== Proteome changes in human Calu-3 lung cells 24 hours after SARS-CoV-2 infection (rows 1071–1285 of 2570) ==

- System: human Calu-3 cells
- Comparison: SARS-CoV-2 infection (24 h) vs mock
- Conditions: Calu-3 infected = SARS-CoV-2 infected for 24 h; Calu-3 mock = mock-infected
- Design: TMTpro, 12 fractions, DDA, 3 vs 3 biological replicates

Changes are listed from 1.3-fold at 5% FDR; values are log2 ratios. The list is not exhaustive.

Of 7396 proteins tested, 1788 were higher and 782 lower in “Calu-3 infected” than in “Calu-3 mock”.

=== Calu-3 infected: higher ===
- Transportin-3 (TNPO3) — +0.7, 3/3 agree
- Bleomycin hydrolase (BLMH) — +0.7, 3/3 agree
- WD repeat-containing protein 13 (WDR13) — +0.7, 3/3 agree
- Actin nucleation-promoting factor WASL (WASL) — +0.7, 3/3 agree
- Exportin-1 (XPO1) — +0.7, 3/3 agree
- Haloacid dehalogenase-like hydrolase domain-containing protein 2 (HDHD2) — +0.7, 3/3 agree
- Glutathione reductase, mitochondrial (GSR) — +0.7, 3/3 agree
- Eukaryotic translation initiation factor 1A, X-chromosomal (EIF1AX) — +0.7, 3/3 agree
- Coatomer subunit beta (COPB1) — +0.7, 3/3 agree
- Kinetochore protein Spc24 (SPC24) — +0.7, 3/3 agree
- Tax1-binding protein 3 (TAX1BP3) — +0.7, 3/3 agree
- Heat shock protein beta-1 (HSPB1) — +0.7, 3/3 agree
- Coiled-coil domain-containing protein 43 (CCDC43) — +0.7, 3/3 agree
- N-alpha-acetyltransferase 20 (NAA20) — +0.7, 3/3 agree
- Kelch repeat and BTB domain-containing protein 11 (KBTBD11) — +0.7, 3/3 agree
- Transcription elongation factor A protein 1 (TCEA1) — +0.7, 3/3 agree
- Protein zyg-11 homolog B (ZYG11B) — +0.7, 3/3 agree
- Prefoldin subunit 6 (PFDN6) — +0.7, 3/3 agree
- Ubl carboxyl-terminal hydrolase 18 (USP18) — +0.7, 3/3 agree
- Eukaryotic translation initiation factor 4B (EIF4B) — +0.7, 3/3 agree
- Ubiquitin carboxyl-terminal hydrolase 9X (USP9X) — +0.7, 3/3 agree
- Phosphopantothenate--cysteine ligase (PPCS) — +0.7, 3/3 agree
- Serine/threonine-protein kinase 10 (STK10) — +0.7, 3/3 agree
- Cold shock domain-containing protein E1 (CSDE1) — +0.7, 3/3 agree
- Calcium-binding protein 39 (CAB39) — +0.7, 3/3 agree
- RanBP-type and C3HC4-type zinc finger-containing protein 1 (RBCK1) — +0.7, 3/3 agree
- Ubiquitin thioesterase otulin (OTULIN) — +0.7, 3/3 agree
- Ubiquitin-conjugating enzyme E2 D1 (UBE2D1) — +0.7, 3/3 agree
- Aldo-keto reductase family 1 member A1 (AKR1A1) — +0.7, 3/3 agree
- Signal transducer and activator of transcription 3 (STAT3) — +0.7, 3/3 agree
- WD repeat domain phosphoinositide-interacting protein 2 (WIPI2) — +0.7, 3/3 agree
- PITH domain-containing protein 1 (PITHD1) — +0.7, 3/3 agree
- Probable E3 ubiquitin-protein ligase HERC4 (HERC4) — +0.7, 3/3 agree
- ATP-binding cassette sub-family E member 1 (ABCE1) — +0.7, 3/3 agree
- Protein kinase C iota type (PRKCI) — +0.7, 3/3 agree
- Cdc42-interacting protein 4 (TRIP10) — +0.7, 3/3 agree
- UPF0696 protein C11orf68 (C11orf68) — +0.7, 3/3 agree
- Protein HGH1 homolog (HGH1) — +0.7, 3/3 agree
- Acyl-protein thioesterase 2 (LYPLA2) — +0.7, 3/3 agree
- Peptidyl-prolyl cis-trans isomerase D (PPID) — +0.7, 3/3 agree
- Glucosamine-6-phosphate deaminase 2 (GNPDA2) — +0.7, 3/3 agree
- N-acetyl-D-glucosamine kinase (NAGK) — +0.7, 3/3 agree
- Protein flightless-1 homolog (FLII) — +0.7, 3/3 agree
- Protein-tyrosine kinase 6 (PTK6) — +0.7, 3/3 agree
- Sharpin (SHARPIN) — +0.7, 3/3 agree
- NF-kappa-B inhibitor epsilon (NFKBIE) — +0.7, 3/3 agree
- Arf-GAP domain and FG repeat-containing protein 1 (AGFG1) — +0.7, 3/3 agree
- STAM-binding protein (STAMBP) — +0.7, 3/3 agree
- Molybdenum cofactor sulfurase (MOCOS) — +0.7, 3/3 agree
- Phosphatidylinositol transfer protein alpha isoform (PITPNA) — +0.7, 3/3 agree
- Polyadenylate-binding protein-interacting protein 1 (PAIP1) — +0.7, 3/3 agree
- Coronin-1A (CORO1A) — +0.7, 3/3 agree
- Trifunctional purine biosynthetic protein adenosine-3 (GART) — +0.7, 3/3 agree
- Vacuolar protein sorting-associated protein 35 (VPS35) — +0.7, 3/3 agree
- Interferon-induced protein with tetratricopeptide repeats 3 (IFIT3) — +0.7, 3/3 agree
- Myosin-11 (MYH11) — +0.7, 3/3 agree
- Isoamyl acetate-hydrolyzing esterase 1 homolog (IAH1) — +0.7, 3/3 agree
- Synaptobrevin homolog YKT6 (YKT6) — +0.7, 3/3 agree
- Translation initiation factor eIF2B subunit epsilon (EIF2B5) — +0.7, 3/3 agree
- Acetoacetyl-CoA synthetase (AACS) — +0.7, 3/3 agree
- N-alpha-acetyltransferase 10 (NAA10) — +0.7, 3/3 agree
- Gasdermin-B (GSDMB) — +0.7, 3/3 agree
- Serine/threonine-protein kinase PAK 2 (PAK2) — +0.7, 3/3 agree
- Thiamine-triphosphatase (THTPA) — +0.7, 3/3 agree
- N-acetyltransferase ESCO1 (ESCO1) — +0.7, 3/3 agree
- Ran-binding protein 17 (RANBP17) — +0.7, 3/3 agree
- Rab GTPase-activating protein 1 (RABGAP1) — +0.7, 3/3 agree
- SH2 domain-containing protein 3A (SH2D3A) — +0.7, 3/3 agree
- Adenylyltransferase and sulfurtransferase MOCS3 (MOCS3) — +0.7, 3/3 agree
- Phosphorylase b kinase gamma catalytic chain, liver/testis isoform (PHKG2) — +0.7, 3/3 agree
- SUMO-activating enzyme subunit 1 (SAE1) — +0.7, 3/3 agree
- Cytoplasmic dynein 1 light intermediate chain 2 (DYNC1LI2) — +0.7, 3/3 agree
- Phosphoacetylglucosamine mutase (PGM3) — +0.7, 3/3 agree
- Hsp90 co-chaperone Cdc37 (CDC37) — +0.7, 3/3 agree
- Eukaryotic translation initiation factor 5 (EIF5) — +0.7, 3/3 agree
- Tumor susceptibility gene 101 protein (TSG101) — +0.7, 3/3 agree
- Inositol-tetrakisphosphate 1-kinase (ITPK1) — +0.7, 3/3 agree
- Microtubule-associated protein 4 (MAP4) — +0.7, 3/3 agree
- Spermidine synthase (SRM) — +0.7, 3/3 agree
- Na(+)/H(+) exchange regulatory cofactor NHE-RF1 (NHERF1) — +0.7, 3/3 agree
- tRNA (guanine(6)-N(2))-methyltransferase THUMP3 (THUMPD3) — +0.7, 3/3 agree
- Acetyl-CoA carboxylase 1 (ACACA) — +0.7, 3/3 agree
- DnaJ homolog subfamily B member 1 (DNAJB1) — +0.7, 3/3 agree
- NEDD8-activating enzyme E1 regulatory subunit (NAE1) — +0.7, 3/3 agree
- Microtubule-associated protein 1B (MAP1B) — +0.7, 3/3 agree
- Ras GTPase-activating protein 1 (RASA1) — +0.7, 3/3 agree
- ATP-dependent 6-phosphofructokinase, liver type (PFKL) — +0.7, 3/3 agree
- Zinc-alpha-2-glycoprotein (AZGP1) — +0.7, 3/3 agree
- Nuclear factor NF-kappa-B p100 subunit (NFKB2) — +0.7, 3/3 agree
- DnaJ homolog subfamily C member 8 (DNAJC8) — +0.7, 3/3 agree
- Importin-9 (IPO9) — +0.7, 3/3 agree
- Galactose-1-phosphate uridylyltransferase (GALT) — +0.7, 3/3 agree
- Tyrosine-protein phosphatase non-receptor type 12 (PTPN12) — +0.7, 3/3 agree
- PIH1 domain-containing protein 1 (PIH1D1) — +0.7, 3/3 agree
- Phenazine biosynthesis-like domain-containing protein (PBLD) — +0.7, 3/3 agree
- Visinin-like protein 1 (VSNL1) — +0.7, 3/3 agree
- Intraflagellar transport protein 52 homolog (IFT52) — +0.7, 3/3 agree
- GTP-binding protein Rheb (RHEB) — +0.7, 3/3 agree
- WASH complex subunit 5 (WASHC5) — +0.7, 3/3 agree
- Tectonin beta-propeller repeat-containing protein 2 (TECPR2) — +0.7, 3/3 agree
- Copine-1 (CPNE1) — +0.7, 3/3 agree
- Methylthioribulose-1-phosphate dehydratase (APIP) — +0.7, 3/3 agree
- Magnesium-dependent phosphatase 1 (MDP1) — +0.7, 3/3 agree
- ATP-dependent RNA helicase DDX19A (DDX19A) — +0.7, 3/3 agree
- High mobility group protein B3 (HMGB3) — +0.7, 3/3 agree
- Aldo-keto reductase family 1 member C1 (AKR1C1) — +0.7, 3/3 agree
- TSC22 domain family protein 2 (TSC22D2) — +0.7, 3/3 agree
- Phosphoribosyl pyrophosphate synthase-associated protein 1 (PRPSAP1) — +0.7, 3/3 agree

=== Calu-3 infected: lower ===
- cTAGE family member 2 (CTAGE1) — -0.4, 3/3 agree
- Tapasin (TAPBP) — -0.4, 3/3 agree
- Dolichyl-diphosphooligosaccharide--protein glycosyltransferase subunit 1 (RPN1) — -0.4, 3/3 agree
- Histone-lysine N-methyltransferase, H3 lysine-36 specific (NSD1) — -0.4, 3/3 agree
- NADH dehydrogenase [ubiquinone] 1 alpha subcomplex assembly factor 4 (NDUFAF4) — -0.4, 3/3 agree
- Lysine-specific demethylase 9 (RSBN1) — -0.4, 3/3 agree
- Transcriptional repressor p66-beta (GATAD2B) — -0.4, 3/3 agree
- Mannosyl-oligosaccharide 1,2-alpha-mannosidase IB (MAN1A2) — -0.4, 3/3 agree
- Polypeptide N-acetylgalactosaminyltransferase 14 (GALNT14) — -0.4, 3/3 agree
- Leukocyte receptor cluster member 8 (LENG8) — -0.4, 3/3 agree
- DNA topoisomerase 2-alpha (TOP2A) — -0.4, 3/3 agree
- Histone acetyltransferase KAT7 (KAT7) — -0.4, 3/3 agree
- Large ribosomal subunit protein mL45 (MRPL45) — -0.4, 3/3 agree
- Centromere protein F (CENPF) — -0.4, 3/3 agree
- Deoxynucleotidyltransferase terminal-interacting protein 1 (DNTTIP1) — -0.4, 3/3 agree
- Mitochondrial S-adenosylmethionine carrier protein (SLC25A26) — -0.4, 3/3 agree
- ATP-dependent clpX-like chaperone, mitochondrial (CLPX) — -0.4, 3/3 agree
- UPF0461 protein C5orf24 (C5orf24) — -0.4, 3/3 agree
- Transmembrane emp24 domain-containing protein 3 (TMED3) — -0.4, 3/3 agree
- MICOS complex subunit MIC27 (APOOL) — -0.4, 3/3 agree
- Elongation factor G, mitochondrial (GFM1) — -0.4, 3/3 agree
- Mediator of RNA polymerase II transcription subunit 1 (MED1) — -0.4, 3/3 agree
- Alpha-1,3-mannosyl-glycoprotein 4-beta-N-acetylglucosaminyltransferase B (MGAT4B) — -0.4, 3/3 agree
- Nucleolar and spindle-associated protein 1 (NUSAP1) — -0.4, 3/3 agree
- Transducin-like enhancer protein 1 (TLE1) — -0.4, 3/3 agree
- Di-N-acetylchitobiase (CTBS) — -0.4, 3/3 agree
- Thyroid transcription factor 1-associated protein 26 (CCDC59) — -0.4, 3/3 agree
- Ubiquinol-cytochrome c reductase complex assembly factor 2 (UQCC2) — -0.4, 3/3 agree
- NADH dehydrogenase [ubiquinone] 1 alpha subcomplex assembly factor 2 (NDUFAF2) — -0.4, 3/3 agree
- Large ribosomal subunit protein mL49 (MRPL49) — -0.4, 3/3 agree
- Epididymis-specific alpha-mannosidase (MAN2B2) — -0.4, 3/3 agree
- Cathepsin L2 (CTSV) — -0.4, 3/3 agree
- Glycine cleavage system H protein, mitochondrial (GCSH) — -0.4, 3/3 agree
- Lipase member H (LIPH) — -0.4, 3/3 agree
- Protein fem-1 homolog B (FEM1B) — -0.4, 3/3 agree
- RRP15-like protein (RRP15) — -0.4, 3/3 agree
- PHD finger protein 20 (PHF20) — -0.4, 3/3 agree
- H/ACA ribonucleoprotein complex non-core subunit NAF1 (NAF1) — -0.4, 3/3 agree
- Ribosome-binding protein 1 (RRBP1) — -0.4, 3/3 agree
- THAP domain-containing protein 11 (THAP11) — -0.4, 3/3 agree
- Glutaminase kidney isoform, mitochondrial (GLS) — -0.4, 3/3 agree
- Endothelin-converting enzyme 1 (ECE1) — -0.4, 3/3 agree
- Pentatricopeptide repeat-containing protein 2, mitochondrial (PTCD2) — -0.4, 3/3 agree
- Calcium and integrin-binding protein 1 (CIB1) — -0.4, 3/3 agree
- Tetratricopeptide repeat protein 17 (TTC17) — -0.4, 3/3 agree
- Mitotic interactor and substrate of PLK1 (MISP) — -0.4, 3/3 agree
- Lysosomal acid glucosylceramidase (GBA1) — -0.4, 3/3 agree
- DNA-directed RNA polymerase II subunit RPB1 (POLR2A) — -0.4, 3/3 agree
- E3 ubiquitin-protein ligase RING2 (RNF2) — -0.4, 3/3 agree
- Latent-transforming growth factor beta-binding protein 1 (LTBP1) — -0.4, 3/3 agree
- Melanoma-associated antigen D1 (MAGED1) — -0.4, 3/3 agree
- KH domain-containing, RNA-binding, signal transduction-associated protein 3 (KHDRBS3) — -0.4, 3/3 agree
- Tetratricopeptide repeat protein 19, mitochondrial (TTC19) — -0.4, 3/3 agree
- Polypeptide N-acetylgalactosaminyltransferase 1 (GALNT1) — -0.4, 3/3 agree
- Alpha-mannosidase 2 (MAN2A1) — -0.4, 3/3 agree
- Histone deacetylase complex subunit SAP18 (SAP18) — -0.4, 3/3 agree
- Zinc finger protein 664 (ZNF664) — -0.4, 3/3 agree
- Small ribosomal subunit protein bS16m (MRPS16) — -0.4, 3/3 agree
- Phospholipase B-like 1 (PLBD1) — -0.4, 3/3 agree
- P2X purinoceptor 4 (P2RX4) — -0.4, 3/3 agree
- Succinate dehydrogenase cytochrome b560 subunit, mitochondrial (SDHC) — -0.4, 3/3 agree
- Zinc finger protein 106 (ZNF106) — -0.4, 3/3 agree
- ATP synthase F(0) complex subunit g, mitochondrial (ATP5MG) — -0.4, 3/3 agree
- Pre-mRNA-processing factor 6 (PRPF6) — -0.4, 3/3 agree
- Non-histone chromosomal protein HMG-17 (HMGN2) — -0.4, 3/3 agree
- Keratinocyte-associated protein 3 (KRTCAP3) — -0.4, 3/3 agree
- Transmembrane protein 230 (TMEM230) — -0.4, 3/3 agree
- ATP synthase subunit epsilon-like protein, mitochondrial (ATP5F1EP2) — -0.4, 3/3 agree
- Caspase recruitment domain-containing protein 10 (CARD10) — -0.4, 3/3 agree
- BOS complex subunit NOMO2 (NOMO2) — -0.4, 3/3 agree
- Voltage-gated monoatomic cation channel TMEM109 (TMEM109) — -0.4, 3/3 agree
- Threonine--tRNA ligase, mitochondrial (TARS2) — -0.4, 3/3 agree
- Collagen alpha-1(XII) chain (COL12A1) — -0.4, 3/3 agree
- Claudin-4 (CLDN4) — -0.4, 3/3 agree
- Rho GTPase-activating protein 42 (ARHGAP42) — -0.4, 3/3 agree
- TATA element modulatory factor (TMF1) — -0.4, 3/3 agree
- Protein LYRIC (MTDH) — -0.4, 3/3 agree
- Transmembrane 9 superfamily member 1 (TM9SF1) — -0.4, 3/3 agree
- Uncharacterized protein FAM241A (FAM241A) — -0.4, 3/3 agree
- Transmembrane protease serine 4 (TMPRSS4) — -0.4, 3/3 agree
- Myogenesis-regulating glycosidase (MYORG) — -0.4, 3/3 agree
- Aurora kinase B (AURKB) — -0.4, 3/3 agree
- Microfibrillar-associated protein 1 (MFAP1) — -0.4, 3/3 agree
- Small ribosomal subunit protein uS11m (MRPS11) — -0.4, 3/3 agree
- Acyl carrier protein, mitochondrial (NDUFAB1) — -0.4, 3/3 agree
- Dyslexia-associated protein KIAA0319-like protein (KIAA0319L) — -0.4, 3/3 agree
- Ras-responsive element-binding protein 1 (RREB1) — -0.4, 3/3 agree
- Glutamyl-tRNA(Gln) amidotransferase subunit C, mitochondrial (GATC) — -0.4, 3/3 agree
- Mediator of RNA polymerase II transcription subunit 24 (MED24) — -0.4, 3/3 agree
- Tyrosine-protein kinase FRK (FRK) — -0.4, 3/3 agree
- Small ribosomal subunit protein uS5m (MRPS5) — -0.4, 3/3 agree
- Myelin protein zero-like protein 2 (MPZL2) — -0.4, 3/3 agree
- Thiamine transporter 2 (SLC19A3) — -0.4, 3/3 agree
- Parafibromin (CDC73) — -0.4, 3/3 agree
- Ankyrin repeat domain-containing protein 22 (ANKRD22) — -0.4, 3/3 agree
- Serum response factor-binding protein 1 (SRFBP1) — -0.4, 3/3 agree
- Zinc finger MYM-type protein 3 (ZMYM3) — -0.4, 3/3 agree
- Ceramide synthase 2 (CERS2) — -0.4, 3/3 agree
- Receptor expression-enhancing protein 5 (REEP5) — -0.4, 3/3 agree
- Mitochondrial import inner membrane translocase subunit TIM16 (PAM16) — -0.4, 3/3 agree
- Guanine nucleotide-binding protein G(I)/G(S)/G(O) subunit gamma-5 (GNG5) — -0.4, 3/3 agree
- ER lumen protein-retaining receptor 3 (KDELR3) — -0.4, 3/3 agree
- Sphingomyelin phosphodiesterase (SMPD1) — -0.4, 3/3 agree
- DnaJ homolog subfamily B member 14 (DNAJB14) — -0.4, 3/3 agree
- N-acetylgalactosamine-6-sulfatase (GALNS) — -0.4, 3/3 agree
- NAD-dependent protein deacetylase sirtuin-7 (SIRT7) — -0.4, 3/3 agree
- Lysosomal phospholipase A and acyltransferase (PLA2G15) — -0.4, 3/3 agree